== Tangle-bearing neurons versus control neurons from human hippocampus ==

Neurons positive for phosphorylated tau (AT8 antibody), most of them carrying neurofibrillary tangles, were laser-microdissected from the CA1 and subiculum of post-mortem Alzheimer's disease hippocampus. They were compared with neurons from cognitively healthy donors without tau pathology. Some of the tau-positive neurons also contain granulovacuolar degeneration.

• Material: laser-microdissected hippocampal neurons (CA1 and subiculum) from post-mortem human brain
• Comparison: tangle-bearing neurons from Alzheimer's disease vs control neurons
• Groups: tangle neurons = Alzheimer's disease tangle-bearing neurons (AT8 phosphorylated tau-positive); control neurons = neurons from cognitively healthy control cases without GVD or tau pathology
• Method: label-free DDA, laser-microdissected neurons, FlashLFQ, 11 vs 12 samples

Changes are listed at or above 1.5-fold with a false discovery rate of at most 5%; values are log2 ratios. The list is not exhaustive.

Of 1881 proteins compared, 20 were higher and 11 lower in “tangle neurons” than in “control neurons”.

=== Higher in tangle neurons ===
• Isoform of Q8TAG6, Vexin (VXN): +2.7, 8/8 agree, q=0.02
• Isoform of P0CG47, Polyubiquitin-B (UBB): +2.2, 11/11 agree, q=0.02
• Isoform of P62937, Peptidyl-prolyl cis-trans isomerase (PPIA): +1.7, 11/11 agree, q=0.02
• Isoform of P05067, ABPP (APP): +1.5, 11/11 agree, q=0.004
• Sequestosome-1 (SQSTM1): +1.5, 11/11 agree, q=0.01
• Isoform of Q9HD42, Charged multivesicular body protein 1a (CHMP1A): +1.5, 10/11 agree, q=0.02
• Microtubule-associated protein tau (MAPT): +1.5, 11/11 agree, q=0.006
• Phosphoglycerate mutase 1 (PGAM1): +1.3, 10/11 agree, q=0.02
• Secernin-1 (SCRN1): +1.3, 11/11 agree, q=0.02
• Heat shock protein beta-1 (HSPB1): +1.2, 11/11 agree, q=0.02
• Vimentin (VIM): +1.0, 9/11 agree, q=0.03
• Single-stranded DNA-binding protein, mitochondrial (SSBP1): +1.0, 11/11 agree, q=0.02
• Clusterin (CLU): +1.0, 11/11 agree, q=0.01
• Apolipoprotein E (APOE): +0.9, 11/11 agree, q=0.02
• Isoform of P13611, Versican core protein (VCAN): +0.9, 10/11 agree, q=0.04
• Alpha-crystallin B chain (CRYAB): +0.8, 11/11 agree, q=0.04
• Adenylate kinase isoenzyme 1 (AK1): +0.8, 11/11 agree, q=0.02
• Annexin A5 (ANXA5): +0.8, 11/11 agree, q=0.02
• Tubulin polymerization-promoting protein (TPPP): +0.7, 11/11 agree, q=0.04
• Isoform of Q13449, Limbic system-associated membrane protein (LSAMP): +0.7, 11/11 agree, q=0.04

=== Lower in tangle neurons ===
• Small ribosomal subunit protein uS12 (RPS23): -3.6, 6/6 agree, q=0.003
• Isoform of P62750, Ribosomal_L23eN domain-containing protein (RPL23A): -3.0, 9/9 agree, q=0.02
• Isoform of P61247, 40S ribosomal protein S3a (RPS3A): -1.2, 10/11 agree, q=0.02
• Vesicular integral-membrane protein VIP36 (LMAN2): -1.2, 10/11 agree, q=0.02
• Isoform of Q00839, Heterogeneous nuclear ribonucleoprotein U (HNRNPU): -1.0, 9/11 agree, q=0.03
• RNA-binding protein Nova-2 (NOVA2): -1.0, 11/11 agree, q=0.02
• Isoform of P14866, Heterogeneous nuclear ribonucleoprotein L (HNRNPL): -0.9, 11/11 agree, q=0.02
• Small ribosomal subunit protein uS17 (RPS11): -0.9, 11/11 agree, q=0.04
• Isoform of P83731, TRASH domain-containing protein (RPL24): -0.9, 9/9 agree, q=0.04
• Small ribosomal subunit protein uS9 (RPS16): -0.9, 11/11 agree, q=0.004
• Isoform of P62263, 40S ribosomal protein S14 (RPS14): -0.8, 10/11 agree, q=0.04

Tau itself, amyloid precursor protein, polyubiquitin and the autophagy receptor SQSTM1/p62 are raised, which fits aggregates of ubiquitinated tau. Many small and large ribosomal subunit proteins are lower, RPS23 most of all. Vimentin, APOE and clusterin are also expressed by reactive astrocytes, so part of their increase may come from glia around the dissected neurons, and control donors were younger on average.